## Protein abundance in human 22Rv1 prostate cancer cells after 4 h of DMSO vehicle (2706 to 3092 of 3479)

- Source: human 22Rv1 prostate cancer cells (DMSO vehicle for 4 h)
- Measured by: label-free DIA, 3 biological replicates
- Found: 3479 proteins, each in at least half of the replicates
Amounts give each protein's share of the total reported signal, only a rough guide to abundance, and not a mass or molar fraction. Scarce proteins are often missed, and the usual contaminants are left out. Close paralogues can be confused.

gene	amount (ppm)	detected_in
SEC23A	38	3/3
HMGCL	38	3/3
AP3D1	38	3/3
RECQL	38	3/3
PTRH1	38	3/3
PPP2R5D	38	3/3
CTSL	38	3/3
SMARCA2	38	3/3
EHMT2	38	3/3
FLVCR1	38	3/3
MRPS9	37	3/3
MED30	37	3/3
CRELD2	37	3/3
DHODH	37	3/3
RBM25	37	3/3
PSMD3	37	3/3
ATXN3	37	3/3
ZNF76/ZNF143	37	3/3
MCL1	37	3/3
DESI1	37	3/3
RBBP6	37	3/3
SORD	37	3/3
SBF1	37	3/3
DOHH	37	3/3
LSM2	37	3/3
LUZP1	37	3/3
INTS7	37	3/3
NUDT16	37	3/3
PTCD1	37	3/3
IWS1	36	3/3
VPS51	36	3/3
BUB1B	36	3/3
LAT2	36	3/3
NEMF	36	3/3
CHMP7	36	3/3
DOCK7	36	3/3
CDT1	36	3/3
ACTR10	36	3/3
EXOC8	36	3/3
CD59	36	3/3
SNX6	36	3/3
HECTD3	36	3/3
EPHA2/EPHB3/EPHB4	36	2/3
LLGL1	36	3/3
OSBP	36	3/3
NOPCHAP1	36	3/3
MRPL48	36	3/3
PRP4K	36	3/3
SLK	36	3/3
DOCK5	36	3/3
TMEM214	36	3/3
GEMIN2	36	3/3
THOC6	36	3/3
PURA	35	3/3
FNBP4	35	3/3
NUSAP1	35	3/3
ARID4B	35	3/3
HSCB	35	2/3
GRN	35	3/3
TOE1	35	3/3
MAOA	35	3/3
KRAS	35	3/3
FN3KRP	35	3/3
NGDN	35	3/3
NFXL1	35	3/3
MORF4L1	35	3/3
ANXA3	35	3/3
SDF4	35	3/3
BLOC1S3	35	3/3
KNOP1	35	3/3
PPIG	35	3/3
PRKCD	35	2/3
RBM47	35	3/3
SUDS3	35	3/3
PNPLA6	35	3/3
PKN2	35	3/3
TOM1	35	3/3
SPATS2L	35	3/3
LAMP1	35	3/3
MRPS7	35	3/3
C2CD2L	35	3/3
FKBP15	35	3/3
BABAM1	34	3/3
CCDC186	34	3/3
STAMBP	34	2/3
NSRP1	34	3/3
UNC13B	34	3/3
POLR3C	34	3/3
RELCH	34	3/3
MRPL44	34	3/3
GPATCH8	34	3/3
RNF6	34	3/3
SSR1	34	3/3
ATF7	34	3/3
TFAP2A	34	3/3
RRP8	34	3/3
C2CD5	34	3/3
EXOSC3	34	3/3
RAB3GAP2	34	2/3
TCEAL5/TCEAL6/TCEAL3	34	2/3
CEP170B	34	3/3
NDUFA1	34	3/3
DFFA	34	3/3
SEC24B	34	3/3
DDX41	34	2/3
KPNA1	34	3/3
FAM111B	33	3/3
TMEM126B	33	3/3
COPS5	33	3/3
MAPK14	33	2/3
NHERF1	33	3/3
PPM1F	33	3/3
C1QBP	33	3/3
PIP4K2C	33	3/3
RAD51AP1	33	3/3
DPH6	33	3/3
STK26/STK24	33	3/3
ZNF598	33	3/3
MED13	33	3/3
GDE1	33	3/3
VWA8	33	3/3
SUGP2	33	3/3
COA7	33	3/3
ACAD8	33	2/3
PKMYT1	33	3/3
POLR2H	32	3/3
TAPBP	32	3/3
SPATS2	32	3/3
GINS2	32	2/3
TCF20	32	3/3
BLM	32	3/3
SPEN	32	3/3
SUGP1	32	3/3
ECSIT	32	3/3
MIDEAS	32	3/3
UBE2K	32	2/3
Q6ZSR9	32	3/3
LTV1	32	3/3
GRIPAP1	32	3/3
GGCT	32	3/3
GTPBP1	32	3/3
MAX	32	3/3
TRIM56	32	3/3
RPP25	32	3/3
NMNAT1	32	3/3
ACTA2/ACTG2	32	3/3
EXOC4	32	3/3
NVL	32	3/3
CDK2	32	3/3
LRBA	32	3/3
THOC2	32	3/3
SLC30A9	32	3/3
RBFOX2	32	3/3
GMDS	32	2/3
TMEM230	32	2/3
SLC27A2	32	3/3
CENPB	32	3/3
HMCES	31	3/3
MACF1	31	3/3
PEX1	31	3/3
ENOPH1	31	3/3
SLC35B2	31	2/3
ARMCX3	31	3/3
WDR3	31	3/3
AP3B1	31	3/3
DNAJB12	31	3/3
CRAT	31	3/3
B3GAT3	31	2/3
CNOT7	31	3/3
DCAF11	31	3/3
B4GALT1	31	3/3
CUL4B	31	3/3
TIAL1	31	3/3
MED24	31	3/3
NOL7	31	3/3
CASZ1	31	3/3
PDCD6	31	3/3
ELP3	31	3/3
ARHGEF16	31	3/3
NOC2L	31	2/3
TYSND1	31	3/3
RAB3GAP1	31	3/3
ATF1	31	3/3
KDM3B	31	3/3
DNAJC2	31	3/3
IGF2BP2	31	2/3
SEPTIN8/SEPTIN11	31	3/3
CD9	31	3/3
QSOX2	31	3/3
RIOK1	31	3/3
OXSM	31	3/3
VKORC1L1	31	3/3
TAF6	31	3/3
RPS24	31	3/3
ARHGEF1	30	3/3
SEL1L	30	3/3
AGFG2	30	3/3
TJP3	30	3/3
ATP6V1C1	30	3/3
RBM6	30	3/3
NDUFA6	30	3/3
NBEA	30	3/3
UBE2A	30	3/3
SMYD3	30	3/3
UTP6	30	3/3
MAP1S	30	3/3
DNAJB11	30	3/3
PLBD2	30	3/3
UFSP2	30	3/3
RTKN	30	3/3
GOLGA1	30	3/3
RANBP10	30	3/3
RRP36	30	3/3
FAM120C	30	3/3
BBX	30	3/3
NUDT1	30	3/3
ACSL1	30	3/3
NAA30	30	3/3
AUP1	30	3/3
MRPS11	30	2/3
ITPRID2	30	3/3
RANBP9	30	3/3
PEX14	30	3/3
CMTR1	30	3/3
PPFIBP1	30	3/3
SMIM12	29	2/3
CCDC51	29	3/3
PLA2G4A	29	3/3
COG5	29	3/3
ENAH	29	3/3
PLEKHF2	29	2/3
HMGB3	29	2/3
TRMT5	29	3/3
COA6	29	3/3
PLCB4	29	3/3
THBS1	29	3/3
CRIP1	29	3/3
FAM114A1	29	3/3
GCC1	29	3/3
CHMP4A	29	3/3
ANKIB1	29	3/3
POLR3A	29	2/3
SLC38A10	29	3/3
DTNA	29	3/3
NEDD1	29	3/3
DAXX	29	3/3
USP47	29	2/3
AGO2	29	3/3
LAMB2	29	3/3
USP19	29	3/3
TRMT6	29	3/3
GPATCH11	29	3/3
RABEPK	29	3/3
GPS1	29	3/3
KIF3B	29	3/3
PCF11	29	3/3
KIF2C	29	3/3
TOR1B	28	2/3
RPL28	28	3/3
OS9	28	3/3
IGF2R	28	2/3
MRM3	28	3/3
TIMM17A	28	3/3
SNX9	28	3/3
PACSIN1	28	3/3
NCKAP1	28	3/3
NLN	28	3/3
UTP25	28	3/3
RO60	28	3/3
MED19	28	3/3
NSD1	28	3/3
COQ9	28	3/3
TNRC18	28	3/3
NAGA	28	3/3
ARMC6	28	3/3
NSDHL	28	3/3
BCAT2	28	3/3
MAIP1	28	3/3
CUL4A/CUL4B	28	3/3
VARS2	28	3/3
CHST14	28	3/3
LAGE3	28	3/3
UQCC3	27	3/3
DMAP1	27	3/3
SCYL1	27	3/3
RBMY1B	27	3/3
KDF1	27	2/3
HMG20B	27	3/3
CDCA3	27	3/3
CNP	27	3/3
RRP15	27	3/3
SUZ12	27	3/3
DBR1	27	3/3
PHF14	27	3/3
DLGAP5	27	2/3
IVNS1ABP	27	3/3
PRMT3	27	2/3
CMC1	27	3/3
ATRX	27	3/3
CASC3	27	3/3
ERH	27	3/3
ERLEC1	27	3/3
XAB2	27	3/3
KANK2	27	2/3
FBXL15	27	3/3
FBXO28	27	3/3
FAM83D	27	3/3
SCIN	27	3/3
DPP3	27	3/3
KIF21A	26	3/3
XPO7	26	3/3
EPCAM	26	3/3
MYOF	26	3/3
PRADC1	26	3/3
CASK	26	3/3
EHBP1	26	3/3
TRIM24	26	3/3
PTCD3	26	3/3
MED6	26	3/3
MBD1	26	3/3
ING1	26	3/3
GPN1	26	3/3
TACC2	26	3/3
HMOX1	26	2/3
TBRG4	26	3/3
TUT1	26	3/3
NCAPG	26	3/3
TWF2	26	2/3
DDX6	26	3/3
DAG1	26	3/3
ZDHHC20	25	2/3
SCAMP1	25	2/3
DHRS2	25	3/3
TRIM33	25	3/3
COIL	25	3/3
TPM4	25	3/3
NDUFB5	25	3/3
EFL1	25	3/3
MEAK7	25	3/3
PPP1R12C	25	3/3
MTFR1L	25	3/3
DMAC2	25	3/3
SMS	25	3/3
CCNA2	25	3/3
RNF169	25	3/3
DPM1	25	2/3
NEK7	25	3/3
ROMO1	25	3/3
C8orf33	25	3/3
ASPH	25	3/3
STAT1	25	3/3
PLOD1	25	3/3
CWC22	25	3/3
CARHSP1	25	3/3
MRPL27	25	3/3
TK1	25	3/3
ATP2C1	25	3/3
NFRKB	25	3/3
ARHGEF5	24	3/3
NFYA	24	2/3
NEK9	24	3/3
THOC7	24	3/3
PELO	24	3/3
MLH1	24	3/3
THYN1	24	3/3
ABLIM1	24	3/3
PHRF1	24	3/3
MGA	24	3/3
VRK1	24	3/3
MRM1	24	2/3
DUSP9	24	3/3
NAGK	24	2/3
NLE1	24	3/3
ABCD3	24	3/3
PLCG1	24	3/3
AVL9	24	2/3
DDX55	24	3/3
ARK2N	24	2/3
NR2C2AP	24	3/3
ACOX1	24	3/3
WARS2	24	3/3
KMT2A	24	3/3
MTOR	24	3/3
DHX16	24	3/3
TUBGCP6	24	3/3
ELOB	24	3/3
LARS2	24	2/3